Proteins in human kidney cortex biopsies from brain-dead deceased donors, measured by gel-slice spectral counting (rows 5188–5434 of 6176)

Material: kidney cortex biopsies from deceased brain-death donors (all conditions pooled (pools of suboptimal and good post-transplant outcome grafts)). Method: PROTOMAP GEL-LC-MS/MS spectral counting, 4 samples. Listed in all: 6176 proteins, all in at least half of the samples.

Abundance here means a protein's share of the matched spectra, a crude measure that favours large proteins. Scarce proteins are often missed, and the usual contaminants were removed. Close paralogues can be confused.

5188. DNMT1	9.3 ppm
5189. ARHGEF28	9.3 ppm
5190. AKT3	9.3 ppm
5191. FLYWCH2	9.3 ppm
5192. PREX1	9.3 ppm
5193. TAGLN3	9.3 ppm
5194. AAAS	9.3 ppm
5195. NIPBL	9.3 ppm
5196. S100A14	9.3 ppm
5197. ADISSP	9.3 ppm
5198. SRRM1	9.3 ppm
5199. SCRN3	9.3 ppm
5200. BIN3	9.3 ppm
5201. PPDPF	9.3 ppm
5202. PPP1R13L	9.3 ppm
5203. MALSU1	9.3 ppm
5204. CAMK1	9.3 ppm
5205. NMI	9.3 ppm
5206. NMD3	9.3 ppm
5207. DNAAF10	9.3 ppm
5208. C2CD2L	9.3 ppm
5209. MPV17L2	9.3 ppm
5210. ETNK2	9.3 ppm
5211. SP100	9.3 ppm
5212. WDR45	9.3 ppm
5213. TMEM9	9.3 ppm
5214. GAS2	9.3 ppm
5215. MASP2	9.3 ppm
5216. TXNL4A	9.3 ppm
5217. JTB	9.3 ppm
5218. GLB1L2	9.3 ppm
5219. CCZ1	9.3 ppm
5220. STX6	9.3 ppm
5221. GALC	9.3 ppm
5222. SYNJ1	9.3 ppm
5223. DPH1	9.3 ppm
5224. OSBPL3	9.3 ppm
5225. HPF1	9.3 ppm
5226. CLTCL1	9.3 ppm
5227. UTP6	9.3 ppm
5228. TRIM33	9.3 ppm
5229. WWP1	9.3 ppm
5230. RPP40	9.3 ppm
5231. RMDN2	9.3 ppm
5232. RNF123	9.3 ppm
5233. C11orf96	9.3 ppm
5234. COX16	9.3 ppm
5235. CLEC14A	9.3 ppm
5236. USP16	9.3 ppm
5237. CMA1	9.3 ppm
5238. SETMAR	9.3 ppm
5239. GCFC2	9.2 ppm
5240. LSP1	9.2 ppm
5241. RFC3	9.2 ppm
5242. ACP5	9.2 ppm
5243. HLA-DPB1	9.2 ppm
5244. VTI1A	9.2 ppm
5245. DNTTIP2	9.2 ppm
5246. CA3	9.2 ppm
5247. NAPB	9.2 ppm
5248. CDKAL1	9.2 ppm
5249. ATG5	9.2 ppm
5250. NOS1AP	9.2 ppm
5251. IGLV1-47	9.2 ppm
5252. SHC1	9.2 ppm
5253. NFYC	9.2 ppm
5254. MINPP1	9.2 ppm
5255. SHFL	9.2 ppm
5256. OGFOD3	9.2 ppm
5257. PAPPA	9.2 ppm
5258. GSTA4	9.2 ppm
5259. MICALL1	9.2 ppm
5260. GSKIP	9.2 ppm
5261. DDX56	9.2 ppm
5262. MRPS33	9.2 ppm
5263. CHRAC1	9.2 ppm
5264. RANGRF	9.2 ppm
5265. CDC37L1	9.2 ppm
5266. ALPI	9.2 ppm
5267. BOK	9.2 ppm
5268. STXBP4	9.2 ppm
5269. TSSC4	9.2 ppm
5270. GPRIN3	9.2 ppm
5271. RTF2	9.2 ppm
5272. MTSS2	9.2 ppm
5273. POLR2K	9.2 ppm
5274. ZNF24	9.2 ppm
5275. VPS39	9.2 ppm
5276. HLA-DQB1	9.2 ppm
5277. ABLIM2	9.2 ppm
5278. CDC27	9.2 ppm
5279. AP5B1	9.2 ppm
5280. CAND2	9.2 ppm
5281. EIF4E2	9.2 ppm
5282. TPK1	9.2 ppm
5283. UBE2D2	9.2 ppm
5284. AAR2	9.2 ppm
5285. TTC36	9.2 ppm
5286. COL3A1	9.2 ppm
5287. PPP1R11	9.2 ppm
5288. THAP11	9.2 ppm
5289. UBR7	9.2 ppm
5290. EFEMP1	9.2 ppm
5291. HDGFL3	9.2 ppm
5292. IGHV3-13	9.2 ppm
5293. SPARC	9.2 ppm
5294. SLC33A1	9.2 ppm
5295. COCH	9.2 ppm
5296. TEK	9.2 ppm
5297. PCMTD1	9.2 ppm
5298. RNF5	9.2 ppm
5299. TMC3	9.2 ppm
5300. SECISBP2L	9.2 ppm
5301. HOPX	9.2 ppm
5302. NDFIP1	9.2 ppm
5303. TEX2	9.2 ppm
5304. TRMT61A	9.2 ppm
5305. ADAM9	9.2 ppm
5306. CCNY	9.2 ppm
5307. NMT2	9.2 ppm
5308. MYL3	9.2 ppm
5309. EVA1B	9.2 ppm
5310. ANKMY2	9.2 ppm
5311. GDPGP1	9.2 ppm
5312. CYP4F3	9.2 ppm
5313. KIF1C	9.2 ppm
5314. STON2	9.2 ppm
5315. FASTKD1	9.2 ppm
5316. LARP7	9.2 ppm
5317. ZMYND8	9.2 ppm
5318. CXADR	9.2 ppm
5319. TXNL4B	9.2 ppm
5320. C2CD2	9.2 ppm
5321. TEFM	9.2 ppm
5322. MRPS18C	9.2 ppm
5323. ASPG	9.2 ppm
5324. GTF3C2	9.2 ppm
5325. NUDT1	9.2 ppm
5326. SDE2	9.2 ppm
5327. DCUN1D5	9.2 ppm
5328. ASAP1	9.2 ppm
5329. BMI1	9.2 ppm
5330. TTC8	9.2 ppm
5331. ISLR	9.2 ppm
5332. C1D	9.2 ppm
5333. SLC39A11	9.2 ppm
5334. PDRG1	9.2 ppm
5335. METTL14	9.2 ppm
5336. C4orf33	9.2 ppm
5337. RDH10	9.2 ppm
5338. UBL3	9.2 ppm
5339. PUS7	9.2 ppm
5340. APOL3	9.2 ppm
5341. MICU1	9.2 ppm
5342. GNA14	9.2 ppm
5343. CNOT2	9.2 ppm
5344. GSTM4	9.2 ppm
5345. EFEMP2	9.2 ppm
5346. THRB	9.2 ppm
5347. TRMT1	9.2 ppm
5348. CCDC168	9.2 ppm
5349. VPS37A	9.2 ppm
5350. TIMM17A	9.2 ppm
5351. RBCK1	9.2 ppm
5352. NOB1	9.2 ppm
5353. DNAJC30	9.2 ppm
5354. PSME4	9.2 ppm
5355. INCENP	9.2 ppm
5356. ATRN	9.2 ppm
5357. MRPL32	9.2 ppm
5358. MCM5	9.2 ppm
5359. TSPYL1	9.2 ppm
5360. C3orf33	9.2 ppm
5361. GNG2	9.2 ppm
5362. SDHAF3	9.2 ppm
5363. PPP2R1B	9.2 ppm
5364. FYTTD1	9.2 ppm
5365. KMT2A	9.2 ppm
5366. FRMD8	9.2 ppm
5367. RASSF8	9.2 ppm
5368. PALMD	9.2 ppm
5369. PSMG3	9.2 ppm
5370. POP1	9.2 ppm
5371. DIO1	9.2 ppm
5372. CORO2B	9.2 ppm
5373. TBXAS1	9.2 ppm
5374. MYO9B	9.2 ppm
5375. AP1S2	9.2 ppm
5376. TRIO	9.2 ppm
5377. PDZD8	9.2 ppm
5378. SRXN1	9.2 ppm
5379. CYP4V2	9.2 ppm
5380. ELP4	9.2 ppm
5381. POLRMT	9.2 ppm
5382. KHDRBS3	9.2 ppm
5383. RANBP6	9.2 ppm
5384. WDR36	9.2 ppm
5385. SPIN1	9.2 ppm
5386. RAC3	9.2 ppm
5387. IGHV3-72	9.2 ppm
5388. PRKCI	9.2 ppm
5389. MED23	9.2 ppm
5390. STK10	9.1 ppm
5391. UBE3B	9.1 ppm
5392. HPGDS	9.1 ppm
5393. DHX37	9.1 ppm
5394. GTF2B	9.1 ppm
5395. RBM25	9.1 ppm
5396. TMEM47	9.1 ppm
5397. FERRY3	9.1 ppm
5398. PLSCR4	9.1 ppm
5399. PLN	9.1 ppm
5400. TAX1BP1	9.1 ppm
5401. TRUB2	9.1 ppm
5402. FNTB	9.1 ppm
5403. SMN1	9.1 ppm
5404. IFT74	9.1 ppm
5405. ANKS1B	9.1 ppm
5406. IGHV4-34	9.1 ppm
5407. SSNA1	9.1 ppm
5408. UBE2D1	9.1 ppm
5409. PEBP4	9.1 ppm
5410. RAB6B	9.1 ppm
5411. BORCS6	9.1 ppm
5412. RWDD4	9.1 ppm
5413. PTDSS1	9.1 ppm
5414. FAM234A	9.1 ppm
5415. GAB1	9.1 ppm
5416. C19orf53	9.1 ppm
5417. TBC1D2B	9.1 ppm
5418. FDFT1	9.1 ppm
5419. SON	9.1 ppm
5420. ATP6V1G3	9.1 ppm
5421. ARIH2	9.1 ppm
5422. ABCA3	9.1 ppm
5423. CCDC9	9.1 ppm
5424. MUC15	9.1 ppm
5425. MAPK8	9.1 ppm
5426. SPG11	9.1 ppm
5427. PANK2	9.1 ppm
5428. ISG15	9.1 ppm
5429. MIEN1	9.1 ppm
5430. SLC66A2	9.1 ppm
5431. SLPI	9.1 ppm
5432. IGHV1-18	9.1 ppm
5433. TANK	9.1 ppm
5434. CTCF	9.1 ppm